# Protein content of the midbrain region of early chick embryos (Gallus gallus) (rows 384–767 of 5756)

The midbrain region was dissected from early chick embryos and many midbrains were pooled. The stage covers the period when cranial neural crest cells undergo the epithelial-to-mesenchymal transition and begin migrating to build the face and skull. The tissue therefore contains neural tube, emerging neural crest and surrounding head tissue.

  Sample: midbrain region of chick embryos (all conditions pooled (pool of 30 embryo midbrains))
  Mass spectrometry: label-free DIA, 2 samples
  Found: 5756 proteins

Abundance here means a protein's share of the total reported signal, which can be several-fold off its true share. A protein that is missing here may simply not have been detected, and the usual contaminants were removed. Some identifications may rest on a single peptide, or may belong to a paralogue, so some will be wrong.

RPL27A (60S ribosomal protein L27a): 0.041%; RPL15 (Ribosomal protein L15): 0.041%; VDAC3 (Voltage-dependent anion-selective channel protein 3): 0.041%; CMPK (UMP-CMP kinase): 0.041%; LTA4H (Leukotriene A(4) hydrolase): 0.041%; FLNB (Uncharacterized protein): 0.04%; TUFM (Elongation factor Tu, mitochondrial): 0.04%; PITRM1 (Pitrilysin metalloproteinase 1): 0.04%; NAP1L1 (Uncharacterized protein): 0.04%; WDR3 (Uncharacterized protein): 0.04%; DPYSL3 (Amidohydro-rel domain-containing protein): 0.04%; ATP1A1 (Sodium/potassium-transporting ATPase subunit alpha): 0.04%; C1QBP (Complement component 1 Q subcomponent-binding protein, mitochondrial): 0.04%; P24032 (Myosin regulatory light chain 2, smooth muscle minor isoform): 0.04%; NUP133 (Uncharacterized protein): 0.04%; PSMD4 (26S proteasome non-ATPase regulatory subunit 4): 0.04%; RTCB (RNA-splicing ligase RtcB homolog): 0.04%; TPM1 (Tropomyosin alpha-1 chain): 0.04%; APOB (Apolipoprotein B): 0.04%; CLIC4 (GST N-terminal domain-containing protein): 0.039%; DBN1 (Drebrin): 0.039%; EIF3J (Eukaryotic translation initiation factor 3 subunit J): 0.039%; CANX (Uncharacterized protein): 0.039%; BID (BH3-interacting domain death agonist): 0.039%; STRAP (Serine-threonine kinase receptor-associated protein): 0.039%; TMEM43 (Uncharacterized protein): 0.039%.
EIF3L (Eukaryotic translation initiation factor 3 subunit L): 0.039%; PTBP1 (Polypyrimidine tract-binding protein 1): 0.039%; BLMH (Bleomycin hydrolase): 0.039%; DUT (Deoxyuridine 5'-triphosphate nucleotidohydrolase): 0.039%; PSME3 (Proteasome activator complex subunit 3): 0.039%; EFTUD2 (116 kDa U5 small nuclear ribonucleoprotein component): 0.038%; GTPBP4 (Nucleolar GTP-binding protein 1): 0.038%; TPP1 (Tripeptidyl aminopeptidase): 0.038%; CSE1L (Chromosome segregation 1-like protein): 0.038%; LOC107053190 (Amidohydro-rel domain-containing protein): 0.038%; EIF4A3 (Eukaryotic initiation factor 4A-III): 0.038%; SRSF7L (Serine/arginine-rich splicing factor 7): 0.038%; SNRPD3 (Small nuclear ribonucleoprotein Sm D3): 0.038%; PDCD5 (Uncharacterized protein): 0.038%; OLA1 (Obg-like ATPase 1): 0.038%; APOA1 (Apolipoprotein A-I): 0.038%; PGM1 (Uncharacterized protein): 0.038%; MAT2A (Methionine adenosyltransferase): 0.038%; PPP1R9B (Uncharacterized protein): 0.037%; PALM2AKAP2 (AKAP2_C domain-containing protein): 0.037%; PRPF19 (Pre-mRNA-processing factor 19): 0.037%; EIF3K (Eukaryotic translation initiation factor 3 subunit K): 0.037%; PSMC5 (AAA domain-containing protein): 0.037%; AKR1B1 (Aldo_ket_red domain-containing protein): 0.037%; ZNF207 (Uncharacterized protein): 0.037%; DPP7 (Uncharacterized protein): 0.037%.
EIF3E (Eukaryotic translation initiation factor 3 subunit E): 0.037%; NUMA1 (Uncharacterized protein): 0.037%; ILF2 (DZF domain-containing protein): 0.037%; EIF1 (Eukaryotic translation initiation factor 1): 0.037%; HN1 (Hematological and neurological expressed 1): 0.037%; LARS (Leucyl-tRNA synthetase): 0.036%; KPNA3 (Importin subunit alpha): 0.036%; ADSS2 (Adenylosuccinate synthetase isozyme 2): 0.036%; PSMD1 (26S proteasome non-ATPase regulatory subunit 1): 0.036%; DES (Desmin): 0.036%; ATP5J2 (ATP synthase membrane subunit f): 0.036%; APRT (Adenine phosphoribosyltransferase): 0.036%; NUDC (Nuclear migration protein nudC): 0.036%; LOC107054982 (Oxoglutarate dehydrogenase (succinyl-transferring)): 0.036%; LOC107056441 (Coronin): 0.036%; ANP32E (Acidic leucine-rich nuclear phosphoprotein 32 family member E): 0.036%; CTNNB1 (Uncharacterized protein): 0.035%; YARS (Tyrosine--tRNA ligase): 0.035%; PGD (6-phosphogluconate dehydrogenase, decarboxylating): 0.035%; TSFM (EF_TS domain-containing protein): 0.035%; ARHGDIA (Uncharacterized protein): 0.035%; DECR1 (Uncharacterized protein): 0.035%; PRDX4 (Thioredoxin domain-containing protein): 0.035%; HDGF (PWWP domain-containing protein): 0.035%; FARSA (Phenylalanine--tRNA ligase): 0.035%; SLC25A13 (EF-hand domain-containing protein): 0.035%.
TOMM70 (Uncharacterized protein): 0.035%; EIF2S3 (Eukaryotic translation initiation factor 2 subunit 3): 0.035%; DDX21 (RNA helicase): 0.035%; BANF1 (Uncharacterized protein): 0.035%; STRBP (Spermatid perinuclear RNA-binding protein): 0.035%; METAP2 (Methionine aminopeptidase 2): 0.034%; HSDL2 (SCP2 domain-containing protein): 0.034%; PSMD2 (26S proteasome non-ATPase regulatory subunit 2): 0.034%; RAB14 (Ras-related protein Rab-14): 0.034%; GRSF1 (Uncharacterized protein): 0.034%; DDX1 (ATP-dependent RNA helicase DDX1): 0.034%; TAX1BP3 (Tax1-binding protein 3): 0.034%; RPL23A (Ribosomal_L23eN domain-containing protein): 0.034%; PPP1CB (Serine/threonine-protein phosphatase PP1-beta catalytic subunit): 0.034%; EIF4G2 (Eukaryotic translation initiation factor 4 gamma 2): 0.033%; CALM (Calmodulin): 0.033%; RRBP1 (Rib_recp_KP_reg domain-containing protein): 0.033%; DDB1 (DNA damage-binding protein 1): 0.033%; DKC1 (H/ACA ribonucleoprotein complex subunit DKC1): 0.033%; PATJ (Uncharacterized protein): 0.033%; ATP6V1E1 (Uncharacterized protein): 0.033%; NOP58 (Nop domain-containing protein): 0.033%; HADH (Uncharacterized protein): 0.033%; PDHA2 (Pyruvate dehydrogenase E1 component subunit alpha): 0.033%; CCT8 (CCT-theta): 0.033%; ASNA1 (Uncharacterized protein): 0.033%.
PDHB (Pyruvate dehydrogenase E1 component subunit beta): 0.032%; MYL4 (EF-hand domain-containing protein): 0.032%; PSMD11 (PCI domain-containing protein): 0.032%; UQCRC2 (Uncharacterized protein): 0.032%; RNPS1 (RRM domain-containing protein): 0.032%; UQCRC1 (Uncharacterized protein): 0.032%; AHSA1 (Aha1_N domain-containing protein): 0.032%; MAGOH (Protein mago nashi homolog): 0.032%; CSDE1 (Uncharacterized protein): 0.032%; TSN (Component 3 of promoter of RISC): 0.032%; SMC2 (Structural maintenance of chromosomes protein 2): 0.032%; PRPF8 (MPN domain-containing protein): 0.032%; NDUFS1 (NADH-ubiquinone oxidoreductase 75 kDa subunit, mitochondrial): 0.032%; A0A1D5P7K7 (Septin): 0.032%; HSPBP1 (Uncharacterized protein): 0.032%; AKAP12 (Uncharacterized protein): 0.032%; CTTN1 (Src substrate protein p85): 0.032%; QARS (Glutaminyl-tRNA synthetase): 0.032%; CNDP2 (M20_dimer domain-containing protein): 0.032%; PSMA6 (Proteasome subunit alpha type): 0.032%; NHERF1 (Na(+)/H(+) exchange regulatory cofactor NHE-RF1): 0.032%; RBMXL1 (RRM domain-containing protein): 0.032%; EIF2B (Eukaryote initiation factor 2 beta): 0.032%; TMED10 (GOLD domain-containing protein): 0.032%; PDCD4 (Programmed cell death protein 4): 0.031%; MVK (Mevalonate kinase): 0.031%.
ACY1 (N-acyl-L-amino-acid amidohydrolase): 0.031%; BUB3 (Uncharacterized protein): 0.031%; SURF4 (Surfeit locus protein 4): 0.031%; SNRPB (Small nuclear ribonucleoprotein-associated protein B'): 0.031%; SH3BGRL (SH3 domain-binding glutamic acid-rich-like protein): 0.031%; PDCD6IP (BRO1 domain-containing protein): 0.031%; FKBP12 (Peptidylprolyl isomerase): 0.031%; MCM4 (DNA replication licensing factor MCM4): 0.031%; ARPC4 (Actin-related protein 2/3 complex subunit 4): 0.031%; PARK7 (Protein/nucleic acid deglycase DJ-1): 0.031%; TXN (Thioredoxin): 0.031%; H2B-I/H2B-V/H2B-VIII (Histone H2B 1/2/3/4/6): 0.031%; ACTN1 (Alpha-actinin-1): 0.031%; YWHAH (14_3_3 domain-containing protein): 0.031%; PAK2 (Non-specific serine/threonine protein kinase): 0.031%; ATP6V1B2 (Vacuolar proton pump subunit B): 0.031%; EHD3 (Uncharacterized protein): 0.031%; MYEF2 (Uncharacterized protein): 0.031%; GRIPAP1 (Uncharacterized protein): 0.031%; A0A3Q2U1L5 (Uncharacterized protein): 0.031%; EIF3F (MPN domain-containing protein): 0.03%; EPCAM (Epithelial cell adhesion molecule): 0.03%; RPL35A (60S ribosomal protein L35a): 0.03%; RPL32 (Uncharacterized protein): 0.03%; EIF4E (Uncharacterized protein): 0.03%; DDOST (Dolichyl-diphosphooligosaccharide--protein glycosyltransferase 48 kDa subunit): 0.03%.
ACO2 (Aconitate hydratase, mitochondrial): 0.03%; KPNA2 (Importin subunit alpha): 0.03%; SRSF3 (RRM domain-containing protein): 0.03%; ETFA (Electron transfer flavoprotein subunit alpha): 0.03%; SRI (EF-hand domain-containing protein): 0.03%; TXNDC17 (Thioredoxin domain-containing protein 17): 0.03%; TOP3B (DNA topoisomerase): 0.03%; COPB1 (Coatomer subunit beta): 0.03%; LOC430067 (Dynamin GTPase): 0.03%; FAF2 (UBX domain-containing protein): 0.03%; SEC23A (Protein transport protein Sec23A): 0.03%; SAR1A (Uncharacterized protein): 0.029%; UGP2 (UTP--glucose-1-phosphate uridylyltransferase): 0.029%; RPL38 (60S ribosomal protein L38): 0.029%; FN1 (Fibronectin): 0.029%; CFL2 (Cofilin-2): 0.029%; PSMD14 (26S proteasome regulatory subunit RPN11): 0.029%; ALDH7A1 (Aldehyde dehydrogenase (NAD(+))): 0.029%; DNAJA2 (Uncharacterized protein): 0.029%; FASN (Fatty acid synthase): 0.029%; ZMPSTE24 (CAAX prenyl protease): 0.029%; ATP5J (ATP synthase-coupling factor 6, mitochondrial): 0.029%; EBNA1BP2 (Uncharacterized protein): 0.029%; API5 (Apoptosis inhibitor 5): 0.029%; A0A3Q2TYL5 (Uncharacterized protein): 0.029%; XPNPEP3 (AMP_N domain-containing protein): 0.029%.
UMPS (Uridine 5'-monophosphate synthase): 0.029%; MCM5 (DNA replication licensing factor MCM5): 0.029%; SARS (Seryl-tRNA synthetase): 0.029%; HSD17B12 (Uncharacterized protein): 0.029%; DNM1L (Dynamin-1-like protein): 0.029%; UBE2N (UBC core domain-containing protein): 0.029%; PSMA1 (Proteasome subunit alpha type): 0.029%; C20orf27 (Calponin-homology (CH) domain-containing protein): 0.028%; PRPS2 (Ribose-phosphate pyrophosphokinase 2): 0.028%; MGST3 (Uncharacterized protein): 0.028%; EIF1AX (Eukaryotic translation initiation factor 4C): 0.028%; LOC112530170 (SEC63 domain-containing protein): 0.028%; DHX15 (RNA helicase): 0.028%; LONP1 (Lon protease homolog, mitochondrial): 0.028%; MCM3 (DNA replication licensing factor MCM3): 0.028%; CADM1 (Uncharacterized protein): 0.028%; SKIV2L2 (Uncharacterized protein): 0.028%; MAP1S (Uncharacterized protein): 0.028%; GSN (Gelsolin): 0.028%; EIF6 (Eukaryotic translation initiation factor 6): 0.028%; KHSRP (Far upstream element-binding protein 2): 0.028%; KALRN (Non-specific serine/threonine protein kinase): 0.028%; HMGB1 (High mobility group protein B1): 0.028%; CNN3 (Calponin): 0.028%; RARS1 (Arginine--tRNA ligase, cytoplasmic): 0.028%; RBMXL3 (Uncharacterized protein): 0.028%.
LOC107049545 (Cytochrome c oxidase polypeptide Vb): 0.027%; OXSR1 (Non-specific serine/threonine protein kinase): 0.027%; WDR5B (Uncharacterized protein): 0.027%; ACTR3 (Actin-related protein 3): 0.027%; LOC423693 (RNA helicase): 0.027%; VPS26A (Uncharacterized protein): 0.027%; CDC5L (Uncharacterized protein): 0.027%; PSMD9 (PDZ domain-containing protein): 0.027%; GMPS (Glutamine amidotransferase): 0.027%; CNPY2 (Saposin B-type domain-containing protein): 0.027%; AKR1A1 (Aldo-keto reductase family 1 member A1): 0.027%; RRM1 (Ribonucleoside-diphosphate reductase): 0.027%; A0A3Q2TYH6 (Ig-like domain-containing protein): 0.027%; PUF60 (Uncharacterized protein): 0.027%; ARG2 (Arginase): 0.027%; PLIN2 (Perilipin): 0.027%; MRPL50 (39S ribosomal protein L50, mitochondrial): 0.027%; PPP1R12A (Protein phosphatase 1 regulatory subunit 12A): 0.027%; CRABP2 (Cellular retinoic acid-binding protein 2): 0.027%; NDUFC2 (NADH dehydrogenase [ubiquinone] 1 subunit C2): 0.027%; MRPL15 (Large ribosomal subunit protein uL15m): 0.026%; RPN2 (Dolichyl-diphosphooligosaccharide--protein glycosyltransferase subunit 2): 0.026%; BTF3L4 (Transcription factor BTF3): 0.026%; SUCLG1 (Succinate--CoA ligase): 0.026%; LOC107048987 (Methyltransf_11 domain-containing protein): 0.026%; SCP2 (Sterol carrier protein 2): 0.026%.
STT3A (Dolichyl-diphosphooligosaccharide--protein glycotransferase): 0.026%; CRYM (Ketimine reductase mu-crystallin): 0.026%; NCLN (BOS complex subunit NCLN): 0.026%; HEP21 (Hep21 protein): 0.026%; SPINK5 (Ovoinhibitor): 0.026%; NOP56 (Nop domain-containing protein): 0.026%; SRSF6 (Uncharacterized protein): 0.026%; EEF1B2 (Elongation factor 1-beta): 0.026%; METAP1 (Methionine aminopeptidase 1): 0.026%; HM13 (Uncharacterized protein): 0.026%; LSM5 (U6 snRNA-associated Sm-like protein LSm5): 0.026%; P09652 (Tubulin beta-4 chain): 0.026%; HDAC2 (Histone deacetylase 2): 0.026%; E1C3D2 (Septin): 0.026%; LOC107057099 (MHCY region zinc finger protein 2): 0.026%; NARS (Asparagine--tRNA ligase): 0.026%; GARS (Diadenosine tetraphosphate synthetase): 0.026%; CLTA (Clathrin light chain): 0.026%; ATP1A3 (Sodium/potassium-transporting ATPase subunit alpha-3): 0.026%; PSMD13 (26S proteasome non-ATPase regulatory subunit 13): 0.026%; MCM6 (DNA replication licensing factor MCM6): 0.026%; CAPZA2 (F-actin-capping protein subunit alpha-2): 0.026%; HDLBP (Vigilin): 0.026%; TPP2 (Tripeptidyl-peptidase 2): 0.025%; SLIRP (RRM domain-containing protein): 0.025%; PRMT3 (Uncharacterized protein): 0.025%.
GPX4 (Glutathione peroxidase): 0.025%; PAFAH1B2 (Platelet-activating factor acetylhydrolase IB subunit alpha2): 0.025%; CTSD (Cathepsin D): 0.025%; IARS (Isoleucyl-tRNA synthetase): 0.025%; GATD3AL1 (Putative glutamine amidotransferase like class 1 domain containing 3A-like1): 0.025%; UPF1 (Uncharacterized protein): 0.025%; A0A1L1RNQ9 (Septin): 0.025%; RPS23 (40S ribosomal protein S23): 0.025%; FARSB (Phenylalanyl-tRNA synthetase beta subunit): 0.025%; EIF5A1 (Eukaryotic translation initiation factor 5A-1): 0.025%; ATM (Non-specific serine/threonine protein kinase): 0.025%; DCTN2 (Dynactin subunit 2): 0.025%; NEDD4L (HECT-type E3 ubiquitin transferase): 0.025%; SRPK1 (Protein kinase domain-containing protein): 0.025%; GFPT1 (Glutamine--fructose-6-phosphate transaminase (isomerizing)): 0.025%; DDX46 (RNA helicase): 0.025%; PKLR (Pyruvate kinase): 0.025%; PSMB4 (Proteasome subunit beta): 0.025%; DYNC1H1 (Uncharacterized protein): 0.025%; TBCA (Tubulin-specific chaperone A): 0.025%; PRPSAP2 (Phosphoribosyl pyrophosphate synthase-associated protein 2): 0.025%; NUP153 (Uncharacterized protein): 0.025%; FEN1 (Flap endonuclease 1): 0.025%; TIMM44 (Mitochondrial import inner membrane translocase subunit TIM44): 0.025%; PSMA4 (Proteasome subunit alpha type): 0.025%; KARS (Lysine--tRNA ligase): 0.025%.
U2SURP (Uncharacterized protein): 0.024%; CAND1 (TIP120 domain-containing protein): 0.024%; PPP1CA (Serine/threonine-protein phosphatase): 0.024%; PRRC2C (BAT2_N domain-containing protein): 0.024%; CTNNA1 (Uncharacterized protein): 0.024%; ATP1B1 (Sodium/potassium-transporting ATPase subunit beta-1): 0.024%; NUCB2 (Uncharacterized protein): 0.024%; MIA2 (Uncharacterized protein): 0.024%; COTL1 (ADF actin binding protein): 0.024%; SF3B3 (Uncharacterized protein): 0.024%; XRN2 (5'-3' exoribonuclease 2): 0.024%; VAT1 (PKS_ER domain-containing protein): 0.024%; UBE2M (UBC core domain-containing protein): 0.024%; CTNND1 (Uncharacterized protein): 0.024%; ALDH9A1 (Aldedh domain-containing protein): 0.024%; COPZ1 (Coatomer subunit zeta): 0.024%; YTHDF1 (YTH domain-containing protein): 0.024%; USP7 (Ubiquitin carboxyl-terminal hydrolase 7): 0.024%; LIG1 (DNA ligase (ATP)): 0.024%; DAD1 (Dolichyl-diphosphooligosaccharide--protein glycosyltransferase subunit DAD1): 0.024%; P00789 (Calpain-1 catalytic subunit): 0.024%; COX6A1 (Cytochrome c oxidase subunit): 0.024%; RAB6A (Ras-related protein Rab-6A): 0.024%; NOP2 (SAM_MT_RSMB_NOP domain-containing protein): 0.024%; VAT1L (PKS_ER domain-containing protein): 0.024%; MTPN (Myotrophin): 0.024%.
PPID (PPIase cyclophilin-type domain-containing protein): 0.023%; HYOU1 (Hypoxia up-regulated protein 1): 0.023%; ARHGAP1 (Uncharacterized protein): 0.023%; NDUFAB1 (Acyl carrier protein): 0.023%; CNBP (Cellular nucleic acid-binding protein): 0.023%; K-CAM (B-cadherin): 0.023%; PYCR1 (Pyrroline-5-carboxylate reductase): 0.023%; SRP68 (Signal recognition particle subunit SRP68): 0.023%; MVD (Diphosphomevalonate decarboxylase): 0.023%; RAB2A (Ras-related protein Rab-2A): 0.023%; UBA2 (SUMO-activating enzyme subunit 2): 0.023%; SDHA (Succinate dehydrogenase [ubiquinone] flavoprotein subunit, mitochondrial): 0.023%; AP2A2 (AP-2 complex subunit alpha): 0.023%; DHX38 (RNA helicase): 0.023%; ACSL1 (Arachidonate--CoA ligase): 0.023%; SEPHS2L (Selenide, water dikinase): 0.023%; SNX32 (Vps5 domain-containing protein): 0.023%; F1P0P3 (Stomatin like 2): 0.023%; TFG (PB1 domain-containing protein): 0.023%; RPL34 (60S ribosomal protein L34): 0.023%; SARNP (SAP domain-containing protein): 0.023%; ABCE1 (Uncharacterized protein): 0.023%; cRac1B (small monomeric GTPase): 0.023%; A0A3Q2U474 (Ig-like domain-containing protein): 0.023%; CAPZA1 (F-actin-capping protein subunit alpha-1): 0.023%; MAP1B (Uncharacterized protein): 0.023%.
AP2A2 (AP-2 complex subunit alpha): 0.023%; SNRPB2 (Uncharacterized protein): 0.022%; IQGAP3 (Uncharacterized protein): 0.022%; EIF3H (Eukaryotic translation initiation factor 3 subunit H): 0.022%; PSMA7 (Proteasome subunit alpha type): 0.022%; FAM192A (FAM192A_Fyv6_N domain-containing protein): 0.022%; RAB7A (Uncharacterized protein): 0.022%; UGDH (UDP-glucose 6-dehydrogenase): 0.022%; UBQLN4 (Uncharacterized protein): 0.022%; RP11-529K1.3 (RNA helicase): 0.022%; TXNDC5 (Uncharacterized protein): 0.022%; COPA (Coatomer subunit alpha): 0.022%; SPEN (Uncharacterized protein): 0.022%; MT-ATP6 (ATP synthase F(0) complex subunit a): 0.022%; PPP4R2 (Serine/threonine-protein phosphatase 4 regulatory subunit 2): 0.022%; FKBP9 (Peptidylprolyl isomerase): 0.022%; RPS20 (40S ribosomal protein S20): 0.022%; SCFD1 (Uncharacterized protein): 0.022%; SMG6 (Bms1-type G domain-containing protein): 0.022%; TARDBP (TAR DNA-binding protein 43): 0.022%; CDC37 (Hsp90 co-chaperone Cdc37): 0.022%; PCCA (Uncharacterized protein): 0.022%; RAP1B (Ras-related protein Rap-1b): 0.022%; COPS5 (MPN domain-containing protein): 0.022%; CTSEAL (CathepsinE-A-like protein): 0.022%; NDUFS7 (Complex I-20kD): 0.022%.
NUCKS1 (Uncharacterized protein): 0.022%; PSMD6 (26S proteasome non-ATPase regulatory subunit 6): 0.022%; RCC2 (Uncharacterized protein): 0.022%; P02612 (Myosin regulatory light chain 2, smooth muscle major isoform): 0.022%; PTK7 (Inactive tyrosine-protein kinase 7): 0.022%; BRD4 (Uncharacterized protein): 0.022%; A0A3Q2UPQ7 (CHDCT2 domain-containing protein): 0.022%; NCAPD2 (Condensin complex subunit 1): 0.022%; SMC4 (Structural maintenance of chromosomes protein): 0.022%; NAA15 (Uncharacterized protein): 0.022%; MRPL22 (39S ribosomal protein L22, mitochondrial): 0.022%; CKAP4 (Uncharacterized protein): 0.022%; ITGB1 (Integrin beta-1): 0.022%; UCHL3 (Ubiquitin carboxyl-terminal hydrolase): 0.021%; HSP90AB1 (Heat shock cognate protein HSP 90-beta): 0.021%; KRT19 (Keratin, type I cytoskeletal 19): 0.021%; TMED5 (GOLD domain-containing protein): 0.021%; LOC107050604 (Uncharacterized protein): 0.021%; AKR1D1 (Aldo_ket_red domain-containing protein): 0.021%; IDH3A (Isocitrate dehydrogenase): 0.021%.